Bacteroides thetaiotaomicron clpB Chaperone protein ClpB

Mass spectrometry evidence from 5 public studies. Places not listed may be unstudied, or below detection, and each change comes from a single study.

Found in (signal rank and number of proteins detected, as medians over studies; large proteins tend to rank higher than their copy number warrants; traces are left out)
  cultured cells (Bacteroides thetaiotaomicron with Agathobacter rectalis) | no. 65 of 2000 (1 study)
  cultured cells | no. 130 of 1900 (4 studies, 12 to 210)

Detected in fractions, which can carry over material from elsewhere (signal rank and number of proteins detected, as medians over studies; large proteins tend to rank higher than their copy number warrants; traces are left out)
  cultured cells, membranes | no. 900 of 3200 (1 study)

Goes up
  BT1221 (G6PDH) deletion vs wild type, in whole cells of Bacteroides thetaiotaomicron VPI-5482: 5.1-fold (n=6)
  rokA (glucokinase) deletion vs wild type, in whole cells of Bacteroides thetaiotaomicron VPI-5482: 4.4-fold (n=5)
  rokA deletion in ppGpp0 background vs ppGpp0 alone, in whole cells of Bacteroides thetaiotaomicron VPI-5482: 1.5-fold (n=6)

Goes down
  egg-white protein vs glucose as sole carbon source, in Bacteroides thetaiotaomicron VPI-5482 cultures in minimal medium: 1.6-fold (n=3)
  mucin vs glucose as sole carbon source, in Bacteroides thetaiotaomicron VPI-5482 cultures in minimal medium: 1.6-fold (n=3)
  soy protein vs glucose as sole carbon source, in Bacteroides thetaiotaomicron VPI-5482 cultures in minimal medium: 1.6-fold (n=3)
  ppGpp0 in rokA deletion vs rokA deletion alone, in whole cells of Bacteroides thetaiotaomicron VPI-5482: 2-fold (n=5)